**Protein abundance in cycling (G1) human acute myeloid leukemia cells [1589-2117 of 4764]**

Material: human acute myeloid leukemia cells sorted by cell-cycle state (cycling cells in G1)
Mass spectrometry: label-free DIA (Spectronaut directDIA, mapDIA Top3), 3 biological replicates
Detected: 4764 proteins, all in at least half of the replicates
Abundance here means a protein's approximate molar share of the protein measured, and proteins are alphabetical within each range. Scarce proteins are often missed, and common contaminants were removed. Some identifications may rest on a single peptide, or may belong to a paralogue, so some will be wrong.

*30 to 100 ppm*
AAAS [Q9NRG9]; AAMDC [Q9H7C9]; ABCC1 [P33527]; ABCF2 [Q9UG63]; ABRAXAS2 [Q15018]; ACOT13 [Q9NPJ3]; ACOT9 [Q9Y305]; ACSL1 [P33121]; ADA2 [Q9NZK5]; ADAM10 [O14672]; ADGRE2 [Q9UHX3]; ADK [P55263]; ADNP [Q9H2P0]; ADPGK [Q9BRR6]; ADPRS [Q9NX46]; AGA [P20933]; AGAP2 [Q99490]; AGL [P35573]; AGPS [O00116]; AGTRAP [Q6RW13].
AHCYL1 [O43865]; AHNAK [Q09666]; AIMP1 [Q12904]; ALDH1B1 [P30837]; ALDH2 [P05091]; ALDH4A1 [P30038]; ANPEP [P15144]; AP1S2 [P56377]; AP2A1 [O95782]; AP2A2 [O94973]; AP2S1 [P53680]; AP3B1 [O00203]; APOBEC3C [Q9NRW3]; ARF4 [P18085]; ARHGAP17 [Q68EM7]; ARHGAP9 [Q9BRR9]; ARHGEF18 [Q6ZSZ5]; ARL1 [P40616]; ARL3 [P36405]; ARMC10 [Q8N2F6].
ARPP19 [P56211]; ASF1A [Q9Y294]; ASPH [Q12797]; ATG3 [Q9NT62]; ATG7 [O95352]; ATP2A2 [P16615]; ATP5F1E/ATP5F1EP2 [P56381]; ATXN2L [Q8WWM7]; BABAM1 [Q9NWV8]; BAG2 [O95816]; BAZ1B [Q9UIG0]; BCAS2 [O75934]; BCAT1 [P54687]; BCKDHA [P12694]; BCL7C [Q8WUZ0]; BCR [P11274]; BDH2 [Q9BUT1]; BOP1 [Q14137]; BRCC3 [P46736]; BRI3BP [Q8WY22].
BRIX1 [Q8TDN6]; BROX [Q5VW32]; BTF3L4 [Q96K17]; BTK [Q06187]; C11orf54 [Q9H0W9]; C11orf68 [Q9H3H3]; CALU [O43852]; CARHSP1 [Q9Y2V2]; CARS1 [P49589]; CASP3 [P42574]; CASP6 [P55212]; CCDC22 [O60826]; CCDC6 [Q16204]; CD33 [P20138]; CD59 [P13987]; CDC73 [Q6P1J9]; CDIPT [O14735]; CDK1 [P06493]; CDK11B/CDK11A [P21127]; CELF1 [Q92879].
CFAP20 [Q9Y6A4]; CHAMP1 [Q96JM3]; CHMP4A [Q9BY43]; CISD1 [Q9NZ45]; CLIP2 [Q9UDT6]; CLPB [Q9H078]; CLPX [O76031]; CLYBL [Q8N0X4]; CNOT1 [A5YKK6]; CNP [P09543]; COPS2 [P61201]; COPS3 [Q9UNS2]; COPS7B [Q9H9Q2]; COQ9 [O75208]; CPNE2 [Q96FN4]; CPSF1 [Q10570]; CPSF3 [Q9UKF6]; CREB1 [P16220]; CRNKL1 [Q9BZJ0]; CSDE1 [O75534].
CSNK2A1 [P68400]; CSNK2A2 [P19784]; CSRP1 [P21291]; CSTF2T [Q9H0L4]; CTNNBL1 [Q8WYA6]; CTPS2 [Q9NRF8]; CTSW [P56202]; CTSZ [Q9UBR2]; CUL3 [Q13618]; CUL5 [Q93034]; CUTC [Q9NTM9]; CWC15 [Q9P013]; CWF19L1 [Q69YN2]; DCTN4 [Q9UJW0]; DDX19A [Q9NUU7]; DDX47 [Q9H0S4]; DDX50 [Q9BQ39]; DEF6 [Q9H4E7]; DENR [O43583]; DFFA [O00273].
DGKZ [Q13574]; DHCR7 [Q9UBM7]; DHRS4 [Q9BTZ2]; DHRS7 [Q9Y394]; DIS3 [Q9Y2L1]; DIS3L2 [Q8IYB7]; DNAJA3 [Q96EY1]; DNAJC11 [Q9NVH1]; DNAJC7 [Q99615]; DNM1L [O00429]; DNMT1 [P26358]; DNTT [P04053]; DOK3 [Q7L591]; DPP7 [Q9UHL4]; DPYD [Q12882]; DRAP1 [Q14919]; DUSP23 [Q9BVJ7]; DUSP3 [P51452]; EBP [Q15125]; EDC4 [Q6P2E9].
EEFSEC [P57772]; EHD1 [Q9H4M9]; EIF2B1 [Q14232]; EIF3M [Q7L2H7]; EIF4A2 [Q14240]; EIF4B [P23588]; EIF4EBP1 [Q13541]; ELP3 [Q9H9T3]; EMC1 [Q8N766]; EMD [P50402]; EPS15 [P42566]; EPS15L1 [Q9UBC2]; ERG28 [Q9UKR5]; ETFDH [Q16134]; EXOC4 [Q96A65]; EXOSC4 [Q9NPD3]; EXOSC5 [Q9NQT4]; EXOSC6 [Q5RKV6]; FAF1 [Q9UNN5]; FAF2 [Q96CS3].
FAM114A2 [Q9NRY5]; FAM98A [Q8NCA5]; FBXO22 [Q8NEZ5]; FIS1 [Q9Y3D6]; FLNB [O75369]; FN3KRP [Q9HA64]; FNTA [P49354]; FRG1 [Q14331]; FTO [Q9C0B1]; FTSJ3 [Q8IY81]; FUCA1 [P04066]; FXR1 [P51114]; FXR2 [P51116]; G3BP2 [Q9UN86]; GAA [P10253]; GABPA [Q06546]; GBE1 [Q04446]; GCLC [P48506]; GEMIN4 [P57678]; GEMIN5 [Q8TEQ6].
GFM1 [Q96RP9]; GIGYF2 [Q6Y7W6]; GLRX5 [Q86SX6]; GM2A [P17900]; GMPPB [Q9Y5P6]; GNA13 [Q14344]; GNB1 [P62873]; GNL1 [P36915]; GNL3 [Q9BVP2]; GPAA1 [O43292]; GPX4 [P36969]; GRIN2D [O15399]; GRWD1 [Q9BQ67]; GSTM2 [P28161]; GTPBP4 [Q9BZE4]; H3C15 [Q71DI3]; H6PD [O95479]; HDAC6 [Q9UBN7]; HDHD5 [Q9BXW7]; HDLBP [Q00341].
HEBP1 [Q9NRV9]; HK2 [P52789]; HPCAL1 [P37235]; HSPA14 [Q0VDF9]; HSPBP1 [Q9NZL4]; HUWE1 [Q7Z6Z7]; IAH1 [Q2TAA2]; IARS2 [Q9NSE4]; IDE [P14735]; IDUA [P35475]; IFI35 [P80217]; IK [Q13123]; IMPA2 [O14732]; IRF2BP2 [Q7Z5L9]; IRF5 [Q13568]; ITGA5 [P08648]; ITGAM [P11215]; KIF2A [O00139]; KIF5B [P33176]; KNTC1 [P50748].
KPNA3 [O00505]; KPNA6 [O60684]; KTN1 [Q86UP2]; LAMTOR2 [Q9Y2Q5]; LAMTOR5 [O43504]; LAS1L [Q9Y4W2]; LDB1 [Q86U70]; LIG3 [P49916]; LPXN [O60711]; LRBA [P50851]; LXN [Q9BS40]; LYN [P07948]; MAGED2 [Q9UNF1]; MAP1S [Q66K74]; MAP2K3 [P46734]; MAPRE2 [Q15555]; MARCKSL1 [P49006]; MAX [P61244]; MBD3 [O95983]; MBNL1 [Q9NR56].
MCTS1 [Q9ULC4]; MECP2 [P51608]; MECR [Q9BV79]; METTL13 [Q8N6R0]; METTL3 [Q86U44]; MFAP1 [P55081]; MICAL1 [Q8TDZ2]; MMUT [P22033]; MOB2 [Q70IA6]; MRPL17 [Q9NRX2]; MRPL19 [P49406]; MRPL21 [Q7Z2W9]; MRPL22 [Q9NWU5]; MRPL37 [Q9BZE1]; MRPL39 [Q9NYK5]; MRPL45 [Q9BRJ2]; MRPL46 [Q9H2W6]; MRPS23 [Q9Y3D9]; MRPS27 [Q92552]; MRPS28 [Q9Y2Q9].
MRPS34 [P82930]; MRPS7 [Q9Y2R9]; MSRA [Q9UJ68]; MT-ATP8 [P03928]; MT-ND4 [P03905]; MT-ND5 [P03915]; MTHFD1L [Q6UB35]; MTREX [P42285]; MTX1 [Q13505]; MYBBP1A [Q9BQG0]; MYH14 [Q7Z406]; NADK2 [Q4G0N4]; NAE1 [Q13564]; NCBP1 [Q09161]; NCF4 [Q15080]; NCK1 [P16333]; NCLN [Q969V3]; NCOA5 [Q9HCD5]; NCSTN [Q92542]; NDUFA6 [P56556].
NDUFA7 [O95182]; NDUFAF2 [Q8N183]; NDUFB11 [Q9NX14]; NDUFB5 [O43674]; NDUFB7 [P17568]; NDUFS7 [O75251]; NEK7 [Q8TDX7]; NELFA [Q9H3P2]; NELFB [Q8WX92]; NELFE [P18615]; NFKB1 [P19838]; NIFK [Q9BYG3]; NIT1 [Q86X76]; NLN [Q9BYT8]; NOL11 [Q9H8H0]; NRBP1 [Q9UHY1]; NRM [Q8IXM6]; NT5C2 [P49902]; NUBP2 [Q9Y5Y2]; NUDCD2 [Q8WVJ2].
NUDT16L1 [Q9BRJ7]; NUP107 [P57740]; NUP133 [Q8WUM0]; NUP155 [O75694]; NUP160 [Q12769]; NUP205 [Q92621]; NUP214 [P35658]; NUP43 [Q8NFH3]; NUP50 [Q9UKX7]; NUP54 [Q7Z3B4]; NUP62 [P37198]; NUP98 [P52948]; NXF1 [Q9UBU9]; OGA [O60502]; OGDH [Q02218]; OSBP [P22059]; OXSR1 [O95747]; PACS1 [Q6VY07]; PAPOLA [P51003]; PAPSS1 [O43252].
PARVG [Q9HBI0]; PBXIP1 [Q96AQ6]; PCCA [P05165]; PCCB [P05166]; PCYOX1 [Q9UHG3]; PCYT1A [P49585]; PDCD11 [Q14690]; PDE12 [Q6L8Q7]; PDHX [O00330]; PDPR [Q8NCN5]; PDS5B [Q9NTI5]; PDXP [Q96GD0]; PELP1 [Q8IZL8]; PES1 [O00541]; PEX11B [O96011]; PGRMC1 [O00264]; PHF5A [Q7RTV0]; PIK3CD [O00329]; PIN1 [Q13526]; PKN1 [Q16512].
PLA2G4A [P47712]; PLAA [Q9Y263]; PLCG2 [P16885]; PLRG1 [O43660]; PLS1 [Q14651]; PM20D2 [Q8IYS1]; PML [P29590]; PNO1 [Q9NRX1]; PNPT1 [Q8TCS8]; POGLUT1 [Q8NBL1]; POLD1 [P28340]; POLD2 [P49005]; POLD3 [Q15054]; POLDIP2 [Q9Y2S7]; POLR2C [P19387]; PPIL1 [Q9Y3C6]; PPIP5K2 [O43314]; PPM1B [O75688]; PPME1 [Q9Y570]; PPP1R8 [Q12972].
PPP2R5D [Q14738]; PPP3CA [Q08209]; PPP5C [P53041]; PPP6C [O00743]; PPT1 [P50897]; PRAM1 [Q96QH2]; PRKAA1 [Q13131]; PRKCB [P05771]; PRKCD [Q05655]; PRPF38A [Q8NAV1]; PRPSAP1 [Q14558]; PRRC2A [P48634]; PSMD9 [O00233]; PTCD3 [Q96EY7]; PTPN1 [P18031]; PTPN11 [Q06124]; PTRHD1 [Q6GMV3]; PUS1 [Q9Y606]; PWP2 [Q15269]; QTRT1 [Q9BXR0].
RAB21 [Q9UL25]; RAB27A [P51159]; RAB2A [P61019]; RAB37 [Q96AX2]; RAB5B [P61020]; RAB8B [Q92930]; RABL6 [Q3YEC7]; RAD50 [Q92878]; RAP2C [Q9Y3L5]; RASAL3 [Q86YV0]; RBM12B [Q8IXT5]; RBM15 [Q96T37]; RBM26 [Q5T8P6]; RBM27 [Q9P2N5]; RBM3 [P98179]; RBM42 [Q9BTD8]; RBM4B [Q9BQ04]; RCOR1 [Q9UKL0]; RDH11 [Q8TC12]; RDX [P35241].
RFC1 [P35251]; RHOT2 [Q8IXI1]; RING1 [Q06587]; RNASE2 [P10153]; RNASE3 [P12724]; RNF213 [Q63HN8]; RNF40 [O75150]; RNMT [O43148]; RPAP3 [Q9H6T3]; RPL7L1 [Q6DKI1]; RPS27 [P42677]; RPS4Y1 [P22090]; RPS6KA1 [Q15418]; RPS6KA3 [P51812]; RRAGC [Q9HB90]; RRP12 [Q5JTH9]; RRP1B [Q14684]; RRP9 [O43818]; RRS1 [Q15050]; RTF1 [Q92541].
RUSF1 [Q96GQ5]; S100A11 [P31949]; SAMHD1 [Q9Y3Z3]; SBDS [Q9Y3A5]; SCFD1 [Q8WVM8]; SCO1 [O75880]; SEC23B [Q15437]; SF3B4 [Q15427]; SF3B5 [Q9BWJ5]; SHMT1 [P34896]; SIN3A [Q96ST3]; SIPA1 [Q96FS4]; SKIC3 [Q6PGP7]; SKIC8 [Q9GZS3]; SLC25A13 [Q9UJS0]; SLC25A20 [O43772]; SLC25A24 [Q6NUK1]; SLC43A3 [Q8NBI5]; SMAD4 [Q13485]; SMAP2 [Q8WU79].
SMARCA4 [P51532]; SMC4 [Q9NTJ3]; SMNDC1 [O75940]; SNAP23 [O00161]; SNRPB2 [P08579]; SNX27 [Q96L92]; SNX6 [Q9UNH7]; SPART [Q8N0X7]; SQSTM1 [Q13501]; SRPRA [P08240]; SRRM2 [Q9UQ35]; SRSF4 [Q08170]; SSBP2 [P81877]; SSR3 [Q9UNL2]; STAB1 [Q9NY15]; STAG2 [Q8N3U4]; STAT5B [P51692]; STRBP [Q96SI9]; STRN [O43815]; STX16 [O14662].
SUMO1 [P63165]; SWAP70 [Q9UH65]; SYNGR1 [O43759]; TAOK3 [Q9H2K8]; TARS2 [Q9BW92]; TBC1D15 [Q8TC07]; TBC1D5 [Q92609]; TBCD [Q9BTW9]; TFRC [P02786]; THOC1 [Q96FV9]; THOC3 [Q96J01]; TIAL1 [Q01085]; TIMM50 [Q3ZCQ8]; TM9SF3 [Q9HD45]; TM9SF4 [Q92544]; TMED4 [Q7Z7H5]; TMED5 [Q9Y3A6]; TMEM11 [P17152]; TMLHE [Q9NVH6]; TMX4 [Q9H1E5].
TNS3 [Q68CZ2]; TOMM34 [Q15785]; TRA2A [Q13595]; TRAF3IP3 [Q9Y228]; TRAPPC3 [O43617]; TRIM16 [O95361]; TRIM22 [Q8IYM9]; TRIM25 [Q14258]; TRMT10C [Q7L0Y3]; TRNT1 [Q96Q11]; TSC22D4 [Q9Y3Q8]; TTC38 [Q5R3I4]; TUBA1C [Q9BQE3]; TUBG1 [P23258]; UBAP2L [Q14157]; UBFD1 [O14562]; UBL4A [P11441]; UBTF [P17480]; UBXN7 [O94888]; UCK2 [Q9BZX2].
UFL1 [O94874]; UGT3A2 [Q3SY77]; UHRF1 [Q96T88]; UNC119B [A6NIH7]; UNC45A [Q9H3U1]; VAPB [O95292]; VASP [P50552]; VAV1 [P15498]; VPS13C [Q709C8]; VPS25 [Q9BRG1]; VRK1 [Q99986]; WBP11 [Q9Y2W2]; WDR12 [Q9GZL7]; WDR33 [Q9C0J8]; WDR36 [Q8NI36]; WDR70 [Q9NW82]; XPO7 [Q9UIA9]; YBX3 [P16989]; YLPM1 [P49750]; YTHDF3 [Q7Z739].
YY1 [P25490]; ZC3H15 [Q8WU90]; ZC3H18 [Q86VM9]; ZC3HAV1 [Q7Z2W4]; ZFR [Q96KR1]; ZMPSTE24 [O75844]; ZNF326 [Q5BKZ1]; ZNF512 [Q96ME7]; ZPR1 [O75312].